# Arabidopsis thaliana At3g12760, Defective in cullin neddylation protein [AT3G12760]

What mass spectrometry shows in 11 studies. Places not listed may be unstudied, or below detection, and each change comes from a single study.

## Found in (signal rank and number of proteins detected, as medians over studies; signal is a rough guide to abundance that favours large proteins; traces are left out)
- cell suspension culture  #1900 of 4800 (1 study)
- root  #3400 of 7600 (3 studies, 2700 to 4600)
- whole plant  #3400 of 7700 (2 studies, 3000 to 3900)
- seedling  #2900 of 5400 (5 studies, 2300 to 4100)

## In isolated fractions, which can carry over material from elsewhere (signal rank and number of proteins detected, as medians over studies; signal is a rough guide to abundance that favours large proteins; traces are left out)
- cell suspension culture, soluble fraction  #1200 of 6000 (1 study)

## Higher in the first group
- whole seedlings of Arabidopsis thaliana Col-0 grown 3 days in the dark | 24 h white light vs 0 h (etiolated) | 1.7-fold (n=3)
- whole seedlings of Arabidopsis thaliana Col-0 grown 3 days in the dark | 48 h white light vs 0 h (etiolated) | 2.4-fold (n=3)
- whole seedlings of Arabidopsis thaliana Col-0 grown 3 days in the dark | 72 h white light vs 0 h (etiolated) | 3-fold (n=3)
- whole seedlings of Arabidopsis thaliana Col-0 grown 3 days in the dark | 96 h white light vs 0 h (etiolated) | 2.6-fold (n=3)
- Arabidopsis thaliana plants | carbon starvation vs control with carbon, in atg7 knockout | 2.6-fold (n=4)

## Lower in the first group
- Arabidopsis thaliana Col-0 plants | carbon starvation vs control with carbon | 2.4-fold (n=4)
- Arabidopsis thaliana plants | carbon starvation vs control with carbon, in atg5 knockout | 6.5-fold (n=4)